# Presenilin-associated rhomboid-like protein, mitochondrial (PARL) in Bos taurus [Q2KHV4]

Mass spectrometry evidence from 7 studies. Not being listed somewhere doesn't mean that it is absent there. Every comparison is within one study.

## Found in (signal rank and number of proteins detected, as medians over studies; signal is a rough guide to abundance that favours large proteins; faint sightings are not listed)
• embryo; #480 of 1700 (1 study)
• blastocyst; #880 of 2300 (1 study)
• 4-6 cell embryo; #880 of 1600 (1 study)
• myoblasts; #1700 of 4800 (1 study)
• sperm; #1200 of 2100 (2 studies)
• 8-12 cell embryo; #1100 of 1600 (1 study)

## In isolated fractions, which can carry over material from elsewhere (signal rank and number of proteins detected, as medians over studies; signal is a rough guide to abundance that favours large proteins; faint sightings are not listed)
• heart, mitochondria; #760 of 3500 (1 study)

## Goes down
• pools of 4 in vivo-developed embryos from Holstein donor cows | blastocyst vs 8-12 cell stage | 2.9× (n=4)